Mouse liver metabolites after 11 Gy irradiation versus no irradiation in saline-infused mice, positive-mode LC-MS

Saline-infused control mice were either left unirradiated or received 11 Gy of caesium-137 gamma rays in two fractions three hours apart, a myeloablative dose. Livers were collected four days after irradiation and polar metabolites were profiled by LC-MS in positive ion mode.

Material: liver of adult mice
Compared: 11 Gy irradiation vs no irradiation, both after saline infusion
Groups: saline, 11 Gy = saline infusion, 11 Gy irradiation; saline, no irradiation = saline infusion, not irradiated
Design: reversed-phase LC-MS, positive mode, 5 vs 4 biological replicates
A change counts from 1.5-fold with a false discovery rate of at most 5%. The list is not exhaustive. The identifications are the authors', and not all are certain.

Of 104 compounds compared, 5 were higher and 3 lower in “saline, 11 Gy” than in “saline, no irradiation”.

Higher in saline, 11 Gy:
CAR 6:0;DC  9×, 5/5 agree
Putrescine  3.1×, 5/5 agree
Aspartic acid  2.5×, 5/5 agree
Indoxyl  2.2×, 5/5 agree
Valine  1.9×, 5/5 agree

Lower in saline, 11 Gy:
NADH  2.7×, 5/5 agree
Choline  1.7×, 5/5 agree
Anthranilic acid  1.6×, 5/5 agree

The largest rise is in the dicarboxylic acylcarnitine CAR 6:0;DC, which stays low in the unirradiated and lower-dose groups. The polyamine putrescine also rises, while NADH and choline fall. At this dose mice are severely affected within days, so reduced feeding may contribute to the liver changes.